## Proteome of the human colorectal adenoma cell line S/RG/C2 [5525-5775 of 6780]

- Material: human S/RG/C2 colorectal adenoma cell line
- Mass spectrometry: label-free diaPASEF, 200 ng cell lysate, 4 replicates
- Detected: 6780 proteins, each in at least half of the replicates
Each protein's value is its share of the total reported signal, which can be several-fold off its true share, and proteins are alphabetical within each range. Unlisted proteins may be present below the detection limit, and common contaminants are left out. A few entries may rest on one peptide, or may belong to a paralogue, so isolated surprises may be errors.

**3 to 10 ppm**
ABCB10 (ATP-binding cassette sub-family B member 10, mitochondrial); ABCF3 (ATP-binding cassette sub-family F member 3); ABRAXAS2 (BRISC complex subunit Abraxas 2); ACACA (Acetyl-CoA carboxylase 1); ADISSP (Adipose-secreted signaling protein); AEBP1/CPXM2 (Adipocyte enhancer-binding protein 1); AGAP1 (Arf-GAP with GTPase, ANK repeat and PH domain-containing protein 1); ALG3 (Dol-P-Man:Man(5)GlcNAc(2)-PP-Dol alpha-1,3-mannosyltransferase); ALKBH3 (Alpha-ketoglutarate-dependent dioxygenase alkB homolog 3); ANGPTL4 (Angiopoietin-related protein 4); ANLN (Anillin); ARHGAP21 (Rho GTPase-activating protein 21); ARHGEF35 (Rho guanine nucleotide exchange factor 35); ARHGEF4 (Rho guanine nucleotide exchange factor 4); ARID3B (AT-rich interactive domain-containing protein 3B); ARRDC1 (Arrestin domain-containing protein 1); ASF1A (Histone chaperone ASF1A); ATF4 (Cyclic AMP-dependent transcription factor ATF-4); ATG12 (Ubiquitin-like protein ATG12); ATP11A (Phospholipid-transporting ATPase IH); ATP7A (Copper-transporting ATPase 1).
ATP8A1 (Phospholipid-transporting ATPase IA); ATXN7L3B (Ataxin-7-like protein 3B); BASP1 (Brain acid soluble protein 1); BCAM (Basal cell adhesion molecule); BCL2L14 (Apoptosis facilitator Bcl-2-like protein 14); BIRC6 (Dual E2 ubiquitin-conjugating enzyme/E3 ubiquitin-protein ligase BIRC6); BRCC3 (Lys-63-specific deubiquitinase BRCC36); BRD9 (Bromodomain-containing protein 9); BTN3A3 (Butyrophilin subfamily 3 member A3); C1orf159 (Uncharacterized protein C1orf159); C6orf120 (UPF0669 protein C6orf120); C6orf89 (Bombesin receptor-activated protein C6orf89); CACUL1 (CDK2-associated and cullin domain-containing protein 1); CDCA5 (Sororin); CDK16 (Cyclin-dependent kinase 16); CDK8 (Cyclin-dependent kinase 8); CDKN1A (Cyclin-dependent kinase inhibitor 1); CDKN2D (Cyclin-dependent kinase 4 inhibitor D); CDS2 (Phosphatidate cytidylyltransferase 2); CENPT (Centromere protein T); CEP170 (Centrosomal protein of 170 kDa).
CHIC2 (Cysteine-rich hydrophobic domain-containing protein 2); CHMP5 (Charged multivesicular body protein 5); CIAO3 (Cytosolic iron-sulfur assembly component 3); CLASP2 (CLIP-associating protein 2); CNTROB (Centrobin); COPS7A (COP9 signalosome complex subunit 7a); CORO1A (Coronin-1A); COX18 (Cytochrome c oxidase assembly protein COX18, mitochondrial); CPSF1 (Cleavage and polyadenylation specificity factor subunit 1); CROCC (Rootletin); CRYBG2; CST6 (Cystatin-M); DAPK2 (Death-associated protein kinase 2); DBT (Lipoamide acyltransferase component of branched-chain alpha-keto acid dehydrogenase complex, mitochondrial); DCAF13 (DDB1- and CUL4-associated factor 13); DCAF16 (DDB1- and CUL4-associated factor 16); DGCR6L (Protein DGCR6L); DIP2A (Disco-interacting protein 2 homolog A); DMKN (Dermokine); DNMT3B (DNA (cytosine-5)-methyltransferase 3B); DPP8 (Dipeptidyl peptidase 8).
DPY19L1 (Protein C-mannosyl-transferase DPY19L1); DPYSL2 (Dihydropyrimidinase-related protein 2); DYNLT3 (Dynein light chain Tctex-type 3); EEF2K (Eukaryotic elongation factor 2 kinase); EIF2AK3 (Eukaryotic translation initiation factor 2-alpha kinase 3); ELAC2 (Zinc phosphodiesterase ELAC protein 2); ELAVL2 (ELAV-like protein 2); ELF4 (ETS-related transcription factor Elf-4); ELP5 (Elongator complex protein 5); ERF (ETS domain-containing transcription factor ERF); F7 (Coagulation factor VII); FABP6 (Gastrotropin); FASTKD2 (FAST kinase domain-containing protein 2, mitochondrial); FMO5 (Flavin-containing monooxygenase 5); FOSL1 (Fos-related antigen 1); FOXC1 (Forkhead box protein C1); FOXO1 (Forkhead box protein O1); FRYL (Protein furry homolog-like); GBP2 (Guanylate-binding protein 2); GDPGP1 (GDP-D-glucose phosphorylase 1); GLB1L2 (Beta-galactosidase-1-like protein 2).
GNB1L (Guanine nucleotide-binding protein subunit beta-like protein 1); GORAB (RAB6-interacting golgin); GPBP1 (Vasculin); GPN1 (GPN-loop GTPase 1); GPR89A/GPR89B (Golgi pH regulator A); GPRIN1 (G protein-regulated inducer of neurite outgrowth 1); GRK6 (G protein-coupled receptor kinase 6); GSK3A (Glycogen synthase kinase-3 alpha); HAT1 (Histone acetyltransferase type B catalytic subunit); HEATR5B (HEAT repeat-containing protein 5B); HEMK2 (Methyltransferase HEMK2); HERPUD2 (Homocysteine-responsive endoplasmic reticulum-resident ubiquitin-like domain member 2 protein); HES1 (Transcription factor HES-1); HOOK3 (Protein Hook homolog 3); HPF1 (Histone PARylation factor 1); HS3ST1 (Heparan sulfate glucosamine 3-O-sulfotransferase 1); HYCC2 (Hyccin 2); ICA1 (Islet cell autoantigen 1); ID1 (DNA-binding protein inhibitor ID-1); IDS (Iduronate 2-sulfatase); INPP5A (Inositol polyphosphate-5-phosphatase A).
INTS1 (Integrator complex subunit 1); IRF8 (Interferon regulatory factor 8); JOSD1 (Josephin-1); KCTD5 (BTB/POZ domain-containing protein KCTD5); KDM1A (Lysine-specific histone demethylase 1A); KDM3B (Lysine-specific demethylase 3B); LCORL (Ligand-dependent nuclear receptor corepressor-like protein); LIMS1 (LIM and senescent cell antigen-like-containing domain protein 1); LIN37 (Protein lin-37 homolog); LIN54 (Protein lin-54 homolog); LRIF1 (Ligand-dependent nuclear receptor-interacting factor 1); LRIG1 (Leucine-rich repeats and immunoglobulin-like domains protein 1); LRRC66 (Leucine-rich repeat-containing protein 66); LRRC75A (Leucine-rich repeat-containing protein 75A); LYRM4 (LYR motif-containing protein 4); MADD (MAP kinase-activating death domain protein); MANEAL (Glycoprotein endo-alpha-1,2-mannosidase-like protein); MAP3K5 (Mitogen-activated protein kinase kinase kinase 5); MAP7D1 (MAP7 domain-containing protein 1); MARK3 (MAP/microtubule affinity-regulating kinase 3); MARVELD3 (MARVEL domain-containing protein 3).
MED20 (Mediator of RNA polymerase II transcription subunit 20); MEX3D (RNA-binding protein MEX3D); MID1 (E3 ubiquitin-protein ligase Midline-1); MINK1 (Misshapen-like kinase 1); MLLT10 (Protein AF-10); MPG (DNA-3-methyladenine glycosylase); MSMO1 (Methylsterol monooxygenase 1); MT3 (Metallothionein-3); MTARC1 (Mitochondrial amidoxime-reducing component 1); MTMR1 (Phosphatidylinositol-3-phosphate phosphatase MTMR1); MTMR2 (Phosphatidylinositol-3,5-bisphosphate 3-phosphatase MTMR2); MTMR3 (Phosphatidylinositol-3,5-bisphosphate 3-phosphatase MTMR3); MTMR6 (Phosphatidylinositol-3,5-bisphosphate 3-phosphatase MTMR6); MUC1 (Mucin-1); MYZAP (Myocardial zonula adherens protein); NAA25 (N-alpha-acetyltransferase 25, NatB auxiliary subunit); NAA35 (N-alpha-acetyltransferase 35, NatC auxiliary subunit); NBDY (Negative regulator of P-body association); NCBP3 (Nuclear cap-binding protein subunit 3); NCOA1 (Nuclear receptor coactivator 1); NCOA4 (Nuclear receptor coactivator 4).
NGEF (Ephexin-1); NIBAN1 (Protein Niban 1); NOL12 (Nucleolar protein 12); NOP53 (Ribosome biogenesis protein NOP53); NPNT (Nephronectin); OAS3 (2'-5'-oligoadenylate synthase 3); OGFOD3 (2-oxoglutarate and iron-dependent oxygenase domain-containing protein 3); PARD3 (Partitioning defective 3 homolog); PARD3B (Partitioning defective 3 homolog B); PARD6B (Partitioning defective 6 homolog beta); PARP14 (Protein mono-ADP-ribosyltransferase PARP14); PBX2 (Pre-B-cell leukemia transcription factor 2); PCDH15 (Protocadherin-15); PCID2 (PCI domain-containing protein 2); PCLAF (PCNA-associated factor); PDZK1IP1 (PDZK1-interacting protein 1); PELP1 (Proline-, glutamic acid- and leucine-rich protein 1); PEX1 (Peroxisomal ATPase PEX1); PF4 (Platelet factor 4); PGAP1 (GPI inositol-deacylase); PHF6 (PHD finger protein 6).
PIK3C3 (Phosphatidylinositol 3-kinase catalytic subunit type 3); PITX1/PITX2 (Pituitary homeobox 1); PLXDC2 (Plexin domain-containing protein 2); POLR3E (DNA-directed RNA polymerase III subunit RPC5); POMGNT1 (Protein O-linked-mannose beta-1,2-N-acetylglucosaminyltransferase 1); PPP1R21 (Protein phosphatase 1 regulatory subunit 21); PPP4R3A (Serine/threonine-protein phosphatase 4 regulatory subunit 3A); PRELID3B (PRELI domain containing protein 3B); PREPL (Prolyl endopeptidase-like); PRKD2 (Serine/threonine-protein kinase D2); PRPSAP2 (Phosphoribosyl pyrophosphate synthase-associated protein 2); PRXL2B (Prostamide/prostaglandin F synthase); PSMG4 (Proteasome assembly chaperone 4); RABGAP1L (Rab GTPase-activating protein 1-like); RANGRF (Ran guanine nucleotide release factor); RBM28 (RNA-binding protein 28); REL (Proto-oncogene c-Rel); RNF138 (E3 ubiquitin-protein ligase RNF138); RNF5 (E3 ubiquitin-protein ligase RNF5); RNPC3 (RNA-binding region-containing protein 3); RPAP1 (RNA polymerase II-associated protein 1).
RXRA (Retinoic acid receptor RXR-alpha); SAAL1 (Protein SAAL1); SEC24B (Protein transport protein Sec24B); SEMA3C (Semaphorin-3C); SH2D4A (SH2 domain-containing protein 4A); SLC23A1 (Solute carrier family 23 member 1); SLC26A5 (Prestin); SLC27A3 (Long-chain fatty acid transport protein 3); SLC3A1 (Amino acid transporter heavy chain SLC3A1); SMG1 (Serine/threonine-protein kinase SMG1); SMIM14 (Small integral membrane protein 14); SORBS2 (Sorbin and SH3 domain-containing protein 2); SPATA20 (Spermatogenesis-associated protein 20); SPATS2L (SPATS2-like protein); SRGAP2 (SLIT-ROBO Rho GTPase-activating protein 2); SRPK3 (SRSF protein kinase 3); STK10 (Serine/threonine-protein kinase 10); SYTL1 (Synaptotagmin-like protein 1); TAB2 (TGF-beta-activated kinase 1 and MAP3K7-binding protein 2); TAB3 (TGF-beta-activated kinase 1 and MAP3K7-binding protein 3); TAF11 (Transcription initiation factor TFIID subunit 11).
TAGLN (Transgelin); TAPBPL (Tapasin-related protein); TBC1D13 (TBC1 domain family member 13); TBX3 (T-box transcription factor TBX3); TCF25 (Ribosome quality control complex subunit TCF25); TCF3 (Transcription factor E2-alpha); TM4SF20 (Transmembrane 4 L6 family member 20); TMC6 (Transmembrane channel-like protein 6); TMEM161A (Transmembrane protein 161A); TMEM63C (Osmosensitive cation channel TMEM63C); TNFRSF14 (Tumor necrosis factor receptor superfamily member 14); TOR4A (Torsin-4A); TRAPPC10 (Trafficking protein particle complex subunit 10); TRAPPC6B (Trafficking protein particle complex subunit 6B); TRIM26 (Tripartite motif-containing protein 26); TSEN15 (tRNA-splicing endonuclease subunit Sen15); TSR1 (Pre-rRNA-processing protein TSR1 homolog); TYW1 (S-adenosyl-L-methionine-dependent tRNA 4-demethylwyosine synthase TYW1); UAP1 (UDP-N-acetylhexosamine pyrophosphorylase); UHRF1 (E3 ubiquitin-protein ligase UHRF1); USP3 (Ubiquitin carboxyl-terminal hydrolase 3).
USP36 (Ubiquitin carboxyl-terminal hydrolase 36); USP4 (Ubiquitin carboxyl-terminal hydrolase 4); USP43 (Ubiquitin carboxyl-terminal hydrolase 43); UTP20 (Small subunit processome component 20 homolog); UXS1 (UDP-glucuronic acid decarboxylase 1); VPS13A (Intermembrane lipid transfer protein VPS13A); VPS33A (Vacuolar protein sorting-associated protein 33A); VPS53 (Vacuolar protein sorting-associated protein 53 homolog); VRK2 (Serine/threonine-protein kinase VRK2); VWA2 (von Willebrand factor A domain-containing protein 2); WBP1L (WW domain binding protein 1-like); WDR20 (WD repeat-containing protein 20); WDR4 (tRNA (guanine-N(7)-)-methyltransferase non-catalytic subunit WDR4); XXYLT1 (Xyloside xylosyltransferase 1); ZC3H10 (Zinc finger CCCH domain-containing protein 10); ZCCHC24 (Zinc finger CCHC domain-containing protein 24); ZNF195 (Zinc finger protein 195); ZNF511 (Zinc finger protein 511); ZNF597 (Zinc finger protein 597); ZNF644 (Zinc finger protein 644).